# C5, Complement C5, Sus scrofa

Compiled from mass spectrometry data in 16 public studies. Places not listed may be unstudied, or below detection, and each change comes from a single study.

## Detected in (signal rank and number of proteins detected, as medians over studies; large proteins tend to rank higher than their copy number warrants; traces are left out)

- blood plasma: #110 of 1000 (1 study)
- blood serum: #110 of 320 (1 study)
- lung upper lobe: #420 of 2900 (1 study)
- lung: #660 of 4600 (1 study)
- lung lower lobe: #560 of 3200 (1 study)
- cerebrospinal fluid: #310 of 740 (1 study)
- lung: #1000 of 6100 (1 study)
- granulosa cells: #1500 of 4300 (1 study)
- right atrium: #1800 of 5200 (1 study)
- artery: #1200 of 2100 (1 study)
- pituitary gland: #2100 of 6400 (1 study)
- ileum: #1500 of 3300 (1 study)
- breast: #1400 of 2200 (1 study)
- left atrium: #2200 of 5200 (1 study)
- left ventricle: #2400 of 5000 (1 study)
- right ventricle: #2600 of 5000 (1 study)
- liver: #2800 of 5600 (1 study)
- pancreas: #4000 of 6000 (1 study)

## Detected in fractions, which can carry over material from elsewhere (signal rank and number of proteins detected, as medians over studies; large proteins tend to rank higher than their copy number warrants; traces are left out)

- blood plasma, depleted of abundant proteins: #94 of 1100 (1 study)
- seminal plasma, extracellular vesicles: #290 of 1200 (1 study)

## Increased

- longissimus dorsi muscle of large-body Lijiang pigs; 6 months vs 0 months old, large-body Lijiang pigs: 2.6× (n=3)
- longissimus dorsi muscle of small-body Lijiang pigs; 6 months vs 0 months old, small-body Lijiang pigs: 1.9× (n=3)

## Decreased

- blood plasma of female Yorkshire pigs depleted of abundant proteins, 36 h into the experiment; abdominal sepsis with early APRV vs sham laparotomy: 1.8× (n=4)
- lung biopsies of anaesthetised Yorkshire pigs; endpoint after lavage and harmful ventilation vs before injury: 3.8× (n=2)